== Mus musculus Thymocyte selection-associated high mobility group box protein TOX (Tox) ==

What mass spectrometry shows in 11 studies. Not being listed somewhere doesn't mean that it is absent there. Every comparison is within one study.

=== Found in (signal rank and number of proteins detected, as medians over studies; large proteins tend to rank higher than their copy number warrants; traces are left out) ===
retina | no. 3800 of 6100 (2 studies, 2700 to 4800)
thymus | no. 4300 of 7900 (2 studies, 3600 to 5000)
CD8+ T cells | no. 4100 of 7200 (2 studies, 3700 to 4600)
CD4+ T cells | no. 4500 of 7100 (2 studies, 4000 to 4900)

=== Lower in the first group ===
primary CD4+ T cells from mice transduced with an empty vector | CD3/CD28 activation for 24 h vs non-stimulated, empty vector | 1.6-fold (n=4)
primary CD4+ T cells from mice transduced with an empty vector | CD3/CD28 activation for 48 h vs non-stimulated, empty vector | 2.1-fold (n=4)
Lin-negative leukemia stem cells sorted from spleens of leukemic mice | Slc6a6 (TauT) knockout vs wild type | 3.3-fold (n=5)

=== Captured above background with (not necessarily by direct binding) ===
anti-HA pull-downs from mouse B3 pre-B cells | HA-IKZF1 wild-type pull-down vs control cells pull-down | quantified only in IKZF1 wild type (n=3)